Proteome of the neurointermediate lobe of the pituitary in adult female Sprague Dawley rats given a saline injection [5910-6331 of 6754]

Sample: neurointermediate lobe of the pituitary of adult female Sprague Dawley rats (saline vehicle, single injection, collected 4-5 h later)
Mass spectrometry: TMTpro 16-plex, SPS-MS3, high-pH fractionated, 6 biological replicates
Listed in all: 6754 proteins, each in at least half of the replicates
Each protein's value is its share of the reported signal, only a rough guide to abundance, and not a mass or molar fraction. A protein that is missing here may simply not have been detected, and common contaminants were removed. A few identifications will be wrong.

Rnf121 (Ring finger protein 121): 12 ppm; Atg5 (Autophagy protein 5): 12 ppm; Nxt1 (NTF2-related export protein 1 (Predicted), isoform CRA_a): 12 ppm; Coq7 (NADPH-dependent 3-demethoxyubiquinone 3-hydroxylase, mitochondrial): 12 ppm; Wdr43 (WD repeat-containing protein 43): 12 ppm; Igf2bp2 (Insulin-like growth factor 2 mRNA-binding protein 2): 12 ppm; Pja2 (E3 ubiquitin-protein ligase Praja-2): 12 ppm; Rtn4r (Reticulon-4 receptor): 12 ppm; Map9 (Microtubule-associated protein 9): 12 ppm; Rnasel (Ribonuclease L): 12 ppm; Mrpl24 (Large ribosomal subunit protein uL24m): 12 ppm; Rusc1 (RUN and SH3 domain-containing 1): 12 ppm; Mob3b (MOB kinase activator 3B): 12 ppm; Zscan21 (Zinc finger and SCAN domain-containing 21): 12 ppm; Mtmr2 (Myotubularin-related protein 2): 12 ppm; Fam210b (Family with sequence similarity 210, member B): 12 ppm.
Gtf2e1 (General transcription factor II E, polypeptide 1 (Alpha subunit)): 12 ppm; Fbxl17 (F-box and leucine-rich repeat protein 17): 12 ppm; Myo9b (Unconventional myosin-IXb): 12 ppm; Ttc9 (Tetratricopeptide repeat domain 9): 12 ppm; Chi3l1 (Chitinase 3-like 1, isoform CRA_a): 12 ppm; Efnb2 (Ephrin B2): 12 ppm; Glyctk (Glycerate kinase): 12 ppm; Supt4h1 (Transcription elongation factor SPT4): 12 ppm; Zbtb7a (Zinc finger and BTB domain containing 7a): 12 ppm; St3gal5 (Lactosylceramide alpha-2,3-sialyltransferase): 12 ppm; Bri3bp (Bri3-binding protein): 12 ppm; Dnajc2 (DnaJ homolog subfamily C member 2): 12 ppm; N4bp2l1 (NEDD4-binding protein 2-like 1): 12 ppm; Ttn (Titin): 12 ppm; Grm7 (Metabotropic glutamate receptor 7): 12 ppm; Foxred1 (FAD-dependent oxidoreductase domain-containing 1): 12 ppm.
Eng (Endoglin): 12 ppm; Mturn (Maturin): 12 ppm; Brk1 (BRICK1 subunit of SCAR/WAVE actin nucleating complex): 12 ppm; Zfp617 (Zinc finger protein 617): 12 ppm; Akr1b8 (Aldo-keto reductase family 1, member B8): 11 ppm; RGD1564162 (Similar to Homo sapiens fetal lung-specific expression unknown): 11 ppm; Aagab (Alpha- and gamma-adaptin-binding protein p34): 11 ppm; Pde6d (Retinal rod rhodopsin-sensitive cGMP 3',5'-cyclic phosphodiesterase subunit delta): 11 ppm; Bcl7a (Uncharacterized protein): 11 ppm; Ell (Elongation factor RNA polymerase II (Predicted)): 11 ppm; Pex5 (Peroxisomal targeting signal 1 receptor): 11 ppm; Srgap1 (SLIT-ROBO Rho GTPase-activating protein 1): 11 ppm; Syt12 (Synaptotagmin-12): 11 ppm; Nrg1 (Neuregulin 1, isoform CRA_b): 11 ppm; Ptprg (Protein tyrosine phosphatase, receptor type, G): 11 ppm; Arhgef9 (Cdc42 guanine nucleotide exchange factor (GEF) 9, isoform CRA_c): 11 ppm.
Galnt18 (Polypeptide N-acetylgalactosaminyltransferase 18): 11 ppm; Drosha (Drosha ribonuclease III): 11 ppm; Card19 (Caspase recruitment domain family, member 19): 11 ppm; Adgrb1 (Adhesion G protein-coupled receptor B1): 11 ppm; Scamp2 (Secretory carrier membrane protein 2): 11 ppm; ENSRNOG00000067079 (Ig-like domain-containing protein): 11 ppm; Adh5 (Alcohol dehydrogenase class-3): 11 ppm; Spint1 (Serine peptidase inhibitor, Kunitz type 1): 11 ppm; Psd2 (Pleckstrin and Sec7 domain-containing 2): 11 ppm; Slc35b2 (Solute carrier family 35 member B2): 11 ppm; Bche (Butyrylcholinesterase): 11 ppm; Crppa (D-ribitol-5-phosphate cytidylyltransferase): 11 ppm; Fjx1 (Four-jointed box kinase 1): 11 ppm; Mrc1 (Mannose receptor, C type 1): 11 ppm; Szrd1 (SUZ domain-containing protein 1): 11 ppm; M0R838 (Ig-like domain-containing protein): 11 ppm.
AABR07049918.1 (60S ribosomal protein L7a): 11 ppm; Zfp827 (Zinc finger protein 827): 11 ppm; Cggbp1 (CGG triplet repeat binding protein 1 (Predicted)): 11 ppm; Vps25 (Vacuolar protein-sorting-associated protein 25): 11 ppm; Syt3 (Synaptotagmin III, isoform CRA_a): 11 ppm; Ttc33 (Tetratricopeptide repeat domain 33): 11 ppm; Mlst8 (Target of rapamycin complex subunit LST8): 11 ppm; R3hcc1 (R3H domain and coiled-coil-containing 1): 11 ppm; Tbc1d14 (TBC1 domain family member 14): 11 ppm; Aldh1l2 (Aldehyde dehydrogenase 1 family, member L2): 11 ppm; Irak1 (Interleukin-1 receptor-associated kinase 1): 11 ppm; Mpdz (Multiple PDZ domain protein): 11 ppm; Dynlt2b (Dynein light chain Tctex-type 2B): 11 ppm; Phf3 (PHD finger protein 3): 11 ppm; Cdk14 (Cyclin-dependent kinase 14): 11 ppm; Fez1 (Fasciculation and elongation protein zeta-1): 11 ppm.
Prpf18 (Pre-mRNA-splicing factor 18): 11 ppm; Parvb (Parvin, beta): 11 ppm; Scaf1 (Splicing factor, arginine/serine-rich 19): 11 ppm; Micos10 (MICOS complex subunit Mic10): 11 ppm; Dus2 (Dihydrouridine synthase 2): 11 ppm; Maea (E3 ubiquitin-protein transferase MAEA): 11 ppm; Baiap2l1 (BAR/IMD domain-containing adapter protein 2-like 1): 11 ppm; Smg8 (Nonsense-mediated mRNA decay factor SMG8): 11 ppm; Uhrf1bp1 (UHRF1-binding protein 1): 11 ppm; Pcdhgc5 (Protocadherin gamma subfamily C, 5): 11 ppm; Col25a1 (Collagen type XXV alpha 1 chain): 11 ppm; Lonp2 (Lon protease homolog 2, peroxisomal): 11 ppm; Myadm (Myadm protein): 11 ppm; Pak4 (Non-specific serine/threonine protein kinase): 11 ppm; Abhd15 (Abhydrolase domain-containing 15): 11 ppm; Polr2i (DNA-directed RNA polymerase subunit): 11 ppm.
Slfn5 (Schlafen family member 5): 11 ppm; Hat1 (Histone acetyltransferase type B catalytic subunit): 11 ppm; Arf2 (ADP-ribosylation factor 2): 11 ppm; Ythdc1 (YTH domain-containing protein 1): 11 ppm; Ccz1b (CCZ1 homolog B, vacuolar protein-trafficking and biogenesis-associated): 11 ppm; Arhgap32 (Rho GTPase-activating protein 32): 11 ppm; Pdk2 ([Pyruvate dehydrogenase (acetyl-transferring)] kinase isozyme 2, mitochondrial): 11 ppm; Pard3 (Partitioning defective 3 homolog): 11 ppm; Nprl2 (NPR2-like, GATOR1 complex subunit): 11 ppm; Gpc3 (Glypican-3): 11 ppm; Polr2m (DNA-directed RNA polymerase II subunit GRINL1A): 11 ppm; Cpt1c (Palmitoyl thioesterase CPT1C): 11 ppm; Thg1l (Probable tRNA(His) guanylyltransferase): 11 ppm; Cldnd1 (Claudin domain containing 1, isoform CRA_b): 11 ppm; Sp3 (Sp3 transcription factor): 11 ppm; RGD1561589 (Transcription factor BTF3): 11 ppm.
Ybx3 (Y-box-binding protein 3): 11 ppm; Stx4 (Syntaxin-4): 11 ppm; Nme3 (Nucleoside diphosphate kinase): 11 ppm; LOC679739 (NADH dehydrogenase (ubiquinone) Fe-S protein 6): 11 ppm; Dpy19l3 (Dpy-19-like C-mannosyltransferase 3): 11 ppm; Chd8 (Chromodomain-helicase-DNA-binding protein 8): 11 ppm; Jmjd7 (Jumonji domain-containing 7): 11 ppm; Lurap1 (Leucine-rich adaptor protein 1): 11 ppm; N4bp1 (Nedd4-binding protein 1): 11 ppm; Wbp4 (WW domain-binding protein 4): 11 ppm; Prkcd (Protein kinase C delta type): 11 ppm; LOC683456 (Similar to basic transcription factor 3): 11 ppm; Slc4a8 (Electroneutral sodium bicarbonate exchanger 1): 11 ppm; Stk10 (Non-specific serine/threonine protein kinase): 11 ppm; Dgka (Diacylglycerol kinase alpha): 11 ppm; Ankh (Progressive ankylosis protein homolog): 11 ppm.
LOC103689968 (Reticulophagy regulator 1): 11 ppm; Slc35a3 (UDP-N-acetylglucosamine transporter): 11 ppm; Rbm33 (RNA-binding motif protein 33): 11 ppm; Rbm19 (RNA-binding motif protein 19): 10 ppm; Lix1l (LIX1-like protein): 10 ppm; Itgb1bp1 (Integrin subunit beta 1-binding protein 1): 10 ppm; Paip2b (Poly(A)-binding protein-interacting protein 2B): 10 ppm; Itgbl1 (Integrin beta-like protein 1): 10 ppm; Mrpl2 (Large ribosomal subunit protein uL2m): 10 ppm; Map3k10 (Mitogen-activated protein kinase kinase kinase 10): 10 ppm; Aup1 (Lipid droplet-regulating VLDL assembly factor AUP1): 10 ppm; Sugp2 (SURP and G patch domain-containing 2): 10 ppm; Rundc1 (RUN domain-containing 1): 10 ppm; Pold3 (DNA polymerase delta 3, accessory subunit): 10 ppm; Cdcp1 (CUB domain-containing protein 1): 10 ppm; Lsm8 (U6 snRNA-associated Sm-like protein LSm8): 10 ppm.
Srsf10 (Serine and arginine-rich-splicing factor 10): 10 ppm; Kank3 (KN motif and ankyrin repeat domains 3): 10 ppm; Tmem135 (Transmembrane protein 135): 10 ppm; Kif16b (Kinesin family member 16B): 10 ppm; Dipk2a (Divergent protein kinase domain 2A): 10 ppm; Tacc1 (Transforming, acidic coiled-coil-containing protein 1): 10 ppm; Ahsp (Alpha hemoglobin-stabilizing protein): 10 ppm; Tbc1d8 (TBC1 domain family, member 8): 10 ppm; Ifit2 (Interferon-induced protein with tetratricopeptide repeats 2): 10 ppm; Ces1f (Liver carboxylesterase 1F): 10 ppm; Tp53bp2 (Tumor protein p53 binding protein, 2): 10 ppm; Neu1 (Exo-alpha-sialidase): 10 ppm; Lrrc24 (Leucine-rich repeat-containing 24): 10 ppm; Yrdc (Threonylcarbamoyl-AMP synthase): 10 ppm; Dcaf13 (DDB1- and CUL4-associated factor 13): 10 ppm; Nadk (NAD(+) kinase): 10 ppm.
Atp4a (Potassium-transporting ATPase alpha chain 1): 10 ppm; Uevld (UEV and lactate/malate dehyrogenase domains): 10 ppm; Mast1 (Microtubule-associated serine/threonine-protein kinase 1): 10 ppm; Fip1l1 (Pre-mRNA 3'-end-processing factor FIP1): 10 ppm; Ubtd2 (Ubiquitin domain containing 2): 10 ppm; Akr1b7 (Aldo-keto reductase family 1 member B7): 10 ppm; Osbpl9 (Oxysterol-binding protein-like 9): 10 ppm; AABR07034730.2 (Ig-like domain-containing protein): 10 ppm; Tnik (TRAF2 and NCK-interacting kinase): 10 ppm; Psd (PH and SEC7 domain-containing protein 1): 10 ppm; Atp8b2 (ATPase phospholipid-transporting 8B2): 10 ppm; Slc30a6 (Solute carrier family 30 member 6): 10 ppm; Nsd3 (Nuclear receptor-binding SET domain protein 3): 10 ppm; Csf1r (Receptor protein-tyrosine kinase): 10 ppm; Vps37c (VPS37C subunit of ESCRT-I): 10 ppm; Celsr2 (Cadherin EGF LAG seven-pass G-type receptor 2): 10 ppm.
Baz2a (Bromodomain adjacent to zinc finger domain, 2A): 10 ppm; Tspan15 (Tetraspanin): 10 ppm; Smarcb1 (SWI/SNF-related, matrix-associated, actin-dependent regulator of chromatin, subfamily b, member 1): 10 ppm; Alg10b (Dol-P-Glc:Glc(2)Man(9)GlcNAc(2)-PP-Dol alpha-1,2-glucosyltransferase): 10 ppm; Tm7sf2 (Transmembrane 7 superfamily member 2): 9.9 ppm; Slc38a1 (Sodium-coupled neutral amino acid symporter 1): 9.9 ppm; Atf1 (Activating transcription factor 1): 9.9 ppm; Alkbh6 (AlkB homolog 6): 9.9 ppm; Spryd3 (SPRY domain-containing 3): 9.9 ppm; Carnmt1 (Carnosine N-methyltransferase): 9.9 ppm; Serinc5 (Serine incorporator 5): 9.9 ppm; Fbxw9 (F-box and WD repeat domain-containing 9): 9.9 ppm; Ca3 (Carbonic anhydrase 3): 9.9 ppm; Pbx1 (PBX homeobox 1): 9.9 ppm; Sema4c (Sema domain, immunoglobulin domain (Ig), transmembrane domain (TM) and short cytoplasmic domain, (Semaphorin) 4C (Predicted)): 9.9 ppm; Man1a1 (alpha-1,2-Mannosidase): 9.9 ppm.
Map2k3 (Mitogen-activated protein kinase kinase 3): 9.8 ppm; Spint2 (Serine peptidase inhibitor, Kunitz type, 2): 9.8 ppm; Ppp2r5b (Serine/threonine-protein phosphatase 2A 56 kDa regulatory subunit beta isoform): 9.8 ppm; Dennd2a (DENN domain-containing 2A): 9.8 ppm; Znf740 (Zinc finger protein 740): 9.8 ppm; Rcc1 (Regulator of chromosome condensation 1): 9.8 ppm; Ptk2b (Protein-tyrosine kinase 2-beta): 9.8 ppm; Slc1a2 (Excitatory amino acid transporter 2): 9.8 ppm; Setdb1 (SET domain bifurcated histone lysine methyltransferase 1): 9.7 ppm; Tmem259 (Transmembrane protein 259): 9.7 ppm; Klk1b3 (Kallikrein 1-related peptidase B3): 9.7 ppm; Ciz1 (CDKN1A-interacting zinc finger protein 1): 9.7 ppm; Dph2 (2-(3-amino-3-carboxypropyl)histidine synthase subunit 2): 9.7 ppm; Vangl2 (Vang-like protein 2): 9.7 ppm; Tenm1 (Teneurin transmembrane protein 1): 9.7 ppm; Zfp184 (Zinc finger protein 184): 9.7 ppm.
Sult1c1 (Sulfotransferase 1C1): 9.7 ppm; Gpr108 (Protein GPR108): 9.7 ppm; Cgnl1 (Cingulin-like 1): 9.7 ppm; Nedd4l (NEDD4-like E3 ubiquitin protein ligase): 9.6 ppm; B3galt6 (Hexosyltransferase): 9.6 ppm; Acsl5 (Arachidonate--CoA ligase): 9.6 ppm; Slc5a3 (Solute carrier family 5 (Inositol transporters), member 3): 9.6 ppm; Gadl1 (Glutamate decarboxylase-like 1): 9.6 ppm; Osbp2 (Oxysterol-binding protein 2): 9.6 ppm; Clec16a (C-type lectin domain-containing 16A): 9.6 ppm; Tbc1d22b (TBC domain-containing protein): 9.5 ppm; Utp11 (U3 small nucleolar RNA-associated protein 11): 9.5 ppm; Gatad2a (GATA zinc finger domain-containing 2A): 9.5 ppm; Cdk13 (Cyclin-dependent kinase 13): 9.5 ppm; Tsen34 (tRNA-splicing endonuclease subunit Sen34): 9.5 ppm; Slc39a14 (Solute carrier family 39 (Zinc transporter), member 14 (Predicted)): 9.4 ppm.
Osbpl7 (Oxysterol-binding protein): 9.4 ppm; Rhbdf1 (Inactive rhomboid protein 1): 9.4 ppm; Rhoc (Ras homolog family member C): 9.4 ppm; Clip3 (CAP-GLY domain-containing linker protein 3): 9.4 ppm; Ssr2 (Signal sequence receptor subunit 2): 9.4 ppm; LOC120096209 (Glyceraldehyde-3-phosphate dehydrogenase-like): 9.4 ppm; Mcm4 (DNA replication licensing factor MCM4): 9.4 ppm; Lims2 (LIM and senescent cell antigen-like-containing domain protein): 9.4 ppm; Slc29a1 (Equilibrative nucleoside transporter 1): 9.4 ppm; Ing4 (Inhibitor of growth family, member 4): 9.3 ppm; Bbs5 (Bardet-Biedl syndrome 5): 9.3 ppm; Gnal (Guanine nucleotide-binding protein G(olf) subunit alpha): 9.3 ppm; Rpgr (Retinitis pigmentosa GTPase regulator): 9.3 ppm; Nop10 (Nucleolar protein 10): 9.3 ppm; Pomt2 (Dolichyl-phosphate-mannose--protein mannosyltransferase): 9.3 ppm; Mrpl32 (Mitochondrial ribosomal protein L32): 9.3 ppm.
Arl2bp (ADP-ribosylation factor-like protein 2-binding protein): 9.3 ppm; Fam118a (Family with sequence similarity 118, member A): 9.2 ppm; Nol7 (Nucleolar protein 7): 9.2 ppm; Fbxo4 (F-box only protein 4 (Predicted)): 9.2 ppm; Ppp1r10 (Serine/threonine-protein phosphatase 1 regulatory subunit 10): 9.2 ppm; Mfsd1 (Major facilitator superfamily domain-containing 1): 9.2 ppm; Cacnb4 (Voltage-dependent L-type calcium channel subunit beta-4): 9.2 ppm; Camkmt (Calmodulin-lysine N-methyltransferase): 9.1 ppm; Cyp4f4 (Cytochrome P450 4F4): 9.1 ppm; Sfrp1 (Secreted frizzled-related protein 1): 9.1 ppm; Hdhd3 (Haloacid dehalogenase-like hydrolase domain-containing protein 3): 9.1 ppm; Cyp7b1 (25-hydroxycholesterol 7-alpha-hydroxylase): 9 ppm; Mrps10 (28S ribosomal protein S10, mitochondrial): 9 ppm; Gria4 (Glutamate receptor 4): 9 ppm; Dyrk1b (Dual-specificity kinase): 9 ppm; LOC681355 (Similar to potassium channel tetramerisation domain-containing 12b): 9 ppm.
Nfya (Nuclear transcription factor Y subunit): 9 ppm; Mlf2 (Myeloid leukemia factor 2): 9 ppm; Naa20 (N(alpha)-acetyltransferase 20, NatB catalytic subunit): 9 ppm; Plcb3 (1-phosphatidylinositol 4,5-bisphosphate phosphodiesterase beta-3): 9 ppm; Col23a1 (Collagen alpha-1(XXIII) chain): 8.9 ppm; Galnt10 (Polypeptide N-acetylgalactosaminyltransferase 10): 8.9 ppm; Ift46 (Intraflagellar transport protein 46 homolog): 8.9 ppm; Ifih1 (Interferon-induced with helicase C domain 1): 8.9 ppm; LOC102547920 (Zinc finger protein 729-like): 8.9 ppm; Tsc22d2 (TSC22 domain family, member 2): 8.9 ppm; Mon1b (MON1 homolog B, secretory-trafficking-associated): 8.9 ppm; A0A8I6GM53 (Uncharacterized protein): 8.9 ppm; Retreg3 (Fam134c protein): 8.9 ppm; Srfbp1 (Serum response factor-binding protein 1): 8.8 ppm; Acvr1b (Activin receptor type-1B): 8.8 ppm; Pianp (PILR alpha-associated neural protein): 8.8 ppm.
Ankrd44 (Ankyrin repeat domain 44): 8.8 ppm; Tbc1d2 (TBC1 domain family member 2A): 8.8 ppm; Fgl2 (Fibrinogen-like 2): 8.8 ppm; A0A8I5YC56 (Uncharacterized protein): 8.8 ppm; Pla2g2a (Phospholipase A2, membrane associated): 8.8 ppm; Gemin5 (Gem (nuclear organelle)-associated protein 5): 8.8 ppm; Trip6 (LOC686323 protein): 8.8 ppm; Pop1 (POP1 homolog, ribonuclease P/MRP subunit): 8.8 ppm; Tmem11 (Transmembrane protein 11, mitochondrial): 8.7 ppm; Smim19 (Small integral membrane protein 19): 8.7 ppm; Stmn2 (Stathmin-2): 8.7 ppm; Gemin6 (Gem (Nuclear organelle) associated protein 6, isoform CRA_a): 8.7 ppm; Usp16 (Ubiquitin carboxyl-terminal hydrolase 16): 8.7 ppm; Khnyn (KH and NYN domain-containing): 8.7 ppm; Akr1c15 (Aldo-keto reductase family 1 member C15): 8.7 ppm; Adamts3 (ADAM metallopeptidase with thrombospondin type 1, motif 3): 8.7 ppm.
S1pr1 (Sphingosine 1-phosphate receptor 1): 8.6 ppm; Tcp11l2 (T-complex protein 11-like protein 2): 8.6 ppm; Coq8a (Atypical kinase COQ8A, mitochondrial): 8.6 ppm; Rcor3 (REST corepressor 3): 8.6 ppm; Smad1 (Mothers against decapentaplegic homolog): 8.6 ppm; Mpc1 (Mitochondrial pyruvate carrier 1): 8.6 ppm; LOC288978 (Similar to chromosome 2 open reading frame 76): 8.6 ppm; Syngr1 (Synaptogyrin-1): 8.5 ppm; Slc38a3 (Sodium-coupled neutral amino acid transporter 3): 8.5 ppm; Tmbim6 (Bax inhibitor 1): 8.5 ppm; Aamdc (Adipogenesis-associated, Mth938 domain-containing): 8.5 ppm; Notch2 (Neurogenic locus notch homolog protein 2): 8.5 ppm; Col6a5 (Collagen type VI alpha 5 chain): 8.5 ppm; Nfxl1 (Nuclear transcription factor, X-box-binding-like 1): 8.5 ppm; Cutc (Copper homeostasis protein cutC homolog): 8.5 ppm; Ripor1 (Rho family-interacting cell polarization regulator 1): 8.5 ppm.
Tnrc6b (Trinucleotide repeat-containing adaptor 6B): 8.5 ppm; Bco2 (Bco2 protein): 8.5 ppm; A0A8I6AKN1 (Uncharacterized protein): 8.5 ppm; Cdkn2c (Cyclin-dependent kinase inhibitor 2C): 8.5 ppm; Ndor1 (NADPH-dependent diflavin oxidoreductase 1): 8.5 ppm; Rmnd5a (RING-type E3 ubiquitin transferase): 8.4 ppm; Pitpnm2 (Phosphatidylinositol transfer protein, membrane-associated 2): 8.4 ppm; Zfp330 (Zinc finger protein 330): 8.4 ppm; ENSRNOG00000067894 (Ig-like domain-containing protein): 8.4 ppm; Cacfd1 (Calcium channel flower homolog): 8.4 ppm; Spsb2 (SPRY domain-containing SOCS box protein 2): 8.4 ppm; Dpy19l1 (Protein C-mannosyl-transferase DPY19L1): 8.4 ppm; Fbxl16 (F-box/LRR-repeat protein 16): 8.4 ppm; Masp2 (Mannan-binding lectin serine peptidase 2): 8.4 ppm; Gp1bb (Platelet glycoprotein Ib beta chain): 8.4 ppm; Maf1 (Repressor of RNA polymerase III transcription MAF1 homolog): 8.4 ppm.
Cd302 (CD302 antigen): 8.4 ppm; Slc7a4 (Solute carrier family 7, member 4): 8.4 ppm; Pold2 (DNA polymerase delta subunit 2): 8.4 ppm; F11r (Junctional adhesion molecule A): 8.4 ppm; Kif3c (Kinesin-like protein KIF3C): 8.3 ppm; Ube2f (NEDD8-conjugating enzyme UBE2F): 8.3 ppm; Polr1a (DNA-directed RNA polymerase subunit): 8.3 ppm; Rab36 (RAB36, member RAS oncogene family): 8.3 ppm; Psd3 (Pleckstrin and Sec7 domain-containing 3): 8.3 ppm; Ttc13 (Tetratricopeptide repeat domain 13): 8.3 ppm; Mst1 (Macrophage-stimulating 1): 8.3 ppm; Resp18 (Regulated endocrine-specific protein 18): 8.3 ppm; Tent4b (Terminal nucleotidyltransferase 4B): 8.3 ppm; Mkln1 (Muskelin): 8.3 ppm; Fbln2 (Fibulin 2): 8.3 ppm; Itga5 (Integrin subunit alpha 5): 8.3 ppm.
Pacrg (Parkin coregulated): 8.2 ppm; Pole3 (DNA polymerase epsilon subunit 3): 8.2 ppm; Prkrip1 (PRKR-interacting protein 1): 8.2 ppm; Gprc5b (G protein-coupled receptor, class C, group 5, member B): 8.2 ppm; Prps1 (Ribose-phosphate pyrophosphokinase 1): 8.2 ppm; Bmp2k (BMP-2-inducible kinase): 8.2 ppm; Trim36 (RING-type E3 ubiquitin transferase): 8.2 ppm; RGD1565033 (RIKEN cDNA 1810010H24 gene): 8.2 ppm; Bet1l (BET1-like protein): 8.2 ppm; Aven (Apoptosis and caspase activation inhibitor): 8.1 ppm; Zkscan1 (Zinc finger protein with KRAB and SCAN domains 1): 8.1 ppm; Rbms3 (RNA-binding motif, single stranded-interacting protein 3): 8.1 ppm; Elp6 (Elongator complex protein 6): 8.1 ppm; Kctd16 (Potassium channel tetramerization domain-containing 16): 8.1 ppm; Taf6l (TAF6-like RNA polymerase II, p300/CBP-associated factor (PCAF)-associated factor (Predicted)): 8.1 ppm; Atg16l1 (Autophagy-related 16-like 1): 8.1 ppm.
Eif4enif1 (Eukaryotic translation initiation factor 4E nuclear import factor 1): 8.1 ppm; Tnks2 (Tankyrase 2): 8.1 ppm; Zfp592 (Zinc finger protein 592): 8.1 ppm; Nif3l1 (NIF3-like protein 1): 8.1 ppm; Ifit3 (Interferon-induced protein with tetratricopeptide repeats 3): 8.1 ppm; Fam3a (FAM3 metabolism-regulating-signaling molecule A): 8 ppm; Atp23 (Mitochondrial inner membrane protease ATP23): 8 ppm; Arhgef28 (Rho guanine nucleotide exchange factor 28): 8 ppm; Gcc1 (GRIP and coiled-coil domain-containing 1): 7.9 ppm; Lrp5 (LDL receptor-related protein 5): 7.9 ppm; LOC100364509 (40S ribosomal protein S9): 7.9 ppm; Grb10 (Growth factor receptor-bound protein 10): 7.9 ppm; Senp3 (SUMO-specific peptidase 3): 7.9 ppm; MGC95210 (Hypothetical LOC287798): 7.8 ppm; Mettl27 (Methyltransferase-like 27): 7.8 ppm; Nova1 (Neuro-oncological ventral antigen 1, isoform CRA_b): 7.8 ppm.
Kcnd3 (Potassium voltage-gated channel subfamily D member 3): 7.8 ppm; Aktip (AKT-interacting protein): 7.8 ppm; Ifi30 (Gamma-interferon-inducible lysosomal thiol reductase): 7.8 ppm; Ube2l6 (Ubiquitin/ISG15-conjugating enzyme E2 L6): 7.8 ppm; Serpina10 (Protein Z-dependent protease inhibitor): 7.8 ppm; Zfp428 (Zinc finger protein 428): 7.8 ppm; Pcolce (Pcolce protein): 7.8 ppm; Sin3b (SIN3 transcription regulator family member B): 7.8 ppm; Myl1 (Myosin light chain 1/3, skeletal muscle isoform): 7.8 ppm; Cyp2s1 (Cytochrome P450): 7.8 ppm; Lpin1 (Lipin 1): 7.8 ppm; ENSRNOG00000064041 (Ig-like domain-containing protein): 7.7 ppm; Prkg1 (Protein kinase cGMP-dependent 1): 7.7 ppm; Npy (Pro-neuropeptide Y): 7.7 ppm; Ift80 (Intraflagellar transport protein 80 homolog): 7.7 ppm; Itfg2 (Integrin alpha FG-GAP repeat-containing 2): 7.7 ppm.
Limk2 (LIM domain kinase 2): 7.7 ppm; Fndc3b (Fibronectin type III domain-containing 3B): 7.7 ppm; Brd4 (Bromodomain-containing 4): 7.7 ppm; Wwp2 (WW domain-containing E3 ubiquitin protein ligase 2): 7.7 ppm; Phykpl (5-phosphohydroxy-L-lysine phospho-lyase): 7.7 ppm; Poglut3 (Protein O-glucosyltransferase 3): 7.6 ppm; Agap1 (ArfGAP with GTPase domain, ankyrin repeat and PH domain 1): 7.6 ppm; Tra2a (Transformer 2 alpha homolog): 7.6 ppm; Kctd10 (BTB/POZ domain-containing adapter for CUL3-mediated RhoA degradation protein 3): 7.6 ppm; Gtf2a2 (Transcription initiation factor IIA subunit 2): 7.6 ppm; Cog6 (Conserved oligomeric Golgi complex subunit 6): 7.6 ppm; Pex26 (Peroxisomal biogenesis factor 26): 7.6 ppm; Ttl (Tubulin tyrosine ligase): 7.6 ppm; Cttnbp2nl (CTTNBP2 N-terminal like (Predicted), isoform CRA_a): 7.6 ppm; Rnaseh2a (Ribonuclease H2 subunit A): 7.6 ppm; Zfr2 (Zinc finger RNA-binding protein 2): 7.6 ppm.
LOC688932 (Similar to heat shock protein 8): 7.6 ppm; Lyn (Tyrosine-protein kinase Lyn): 7.5 ppm; Slc30a7 (Zinc transporter 7): 7.5 ppm; Cetn3 (Centrin 3): 7.5 ppm; Ccdc28a (Coiled-coil domain-containing 28A): 7.5 ppm; Fcrl1 (Fc receptor-like 1): 7.5 ppm; Fmo3 (Flavin-containing monooxygenase 3): 7.5 ppm; Swi5 (DNA repair protein SWI5 homolog): 7.5 ppm; Snrpg (Small nuclear ribonucleoprotein G): 7.5 ppm; Ttc25 (Outer dynein arm-docking complex subunit 4): 7.5 ppm; LOC100912585 (Mitogen-activated protein kinase 7): 7.5 ppm; Ctso (Cathepsin O): 7.4 ppm; Malsu1 (Mitochondrial assembly of ribosomal large subunit 1): 7.4 ppm; Polr3c (DNA-directed RNA polymerase III subunit RPC3): 7.4 ppm; Mpzl2 (Epithelial V-like antigen 1 (Predicted)): 7.4 ppm; Maz (MYC-associated zinc finger protein): 7.4 ppm.
Mrps14 (Mitochondrial ribosomal protein S14): 7.4 ppm; Irf6 (Interferon regulatory factor 6): 7.4 ppm; Aaas (Aladin WD repeat nucleoporin): 7.4 ppm; Dnajc27 (DnaJ homolog subfamily C member 27): 7.4 ppm; Lrrc46 (Leucine-rich repeat-containing protein 46): 7.4 ppm; Mmab (Corrinoid adenosyltransferase): 7.4 ppm.